**OVA3 Glutamate--tRNA ligase, chloroplastic/mitochondrial in Arabidopsis thaliana**

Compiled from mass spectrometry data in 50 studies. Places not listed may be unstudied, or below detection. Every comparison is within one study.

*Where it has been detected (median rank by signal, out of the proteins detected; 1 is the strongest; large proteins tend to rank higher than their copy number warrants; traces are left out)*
rosette — #740 of 3800 (3 studies, 510 to 1300)
shoot — #1100 of 4400 (5 studies, 1000 to 1700)
whole plant — #1200 of 4600 (5 studies, 1100 to 1400)
seedling — #1200 of 3800 (19 studies, middle half 910 to 1300)
leaf — #1000 of 2800 (11 studies, middle half 820 to 1400)
leaf epidermis (Arabidopsis thaliana with Fusarium graminearum) — #1500 of 3600 (1 study)
seedling (Arabidopsis thaliana with Actinacidiphila bryophytorum) — #1400 of 2400 (1 study)
seedling (Arabidopsis thaliana with Actinacidiphila cocklensis) — #1400 of 2400 (1 study)
leaf epidermis — #2000 of 3700 (1 study)
root — #3000 of 6600 (5 studies, 2400 to 4300)
cell suspension culture — #2600 of 4800 (1 study)
seed — #4700 of 7800 (1 study)

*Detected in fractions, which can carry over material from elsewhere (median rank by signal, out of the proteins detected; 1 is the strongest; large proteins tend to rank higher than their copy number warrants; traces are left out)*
chloroplasts — #880 of 3700 (1 study)
cell suspension culture, soluble fraction — #1500 of 6000 (1 study)

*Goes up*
cold (5 °C, 7 days) at low light vs 20 °C at standard light, both with dexamethasone [leaves of hydroponically grown Arabidopsis thaliana Col-0 wild-type plants]: 4.3×
imbibed (48 h) vs after-ripened seeds, monosomal fraction [seeds of Arabidopsis thaliana accession Col-0]: 6× (n=3)
24 h white light vs 0 h (etiolated) [whole seedlings of Arabidopsis thaliana Col-0 grown 3 days in the dark]: 2× (n=3)
72 h white light vs 0 h (etiolated) [whole seedlings of Arabidopsis thaliana Col-0 grown 3 days in the dark]: 2.6× (n=3)
96 h white light vs 0 h (etiolated) [whole seedlings of Arabidopsis thaliana Col-0 grown 3 days in the dark]: 2.9× (n=3)
chs5 mutant vs Col-0 wild type, both mock-inoculated [axenic Arabidopsis thaliana seedlings grown in vitro for 24 days]: 5.9× (n=3)

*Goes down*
carbon starvation vs control with carbon [Arabidopsis thaliana Col-0 plants]: 1.7× (n=4)
nitrogen starvation vs control with nitrogen [Arabidopsis thaliana Col-0 plants]: 2.6× (n=4)
carbon starvation vs control with carbon, in atg5 knockout [Arabidopsis thaliana plants]: 2.2× (n=4)
nitrogen starvation vs control with nitrogen, in atg5 knockout [Arabidopsis thaliana plants]: 5.4× (n=4); this study has 4 more such comparisons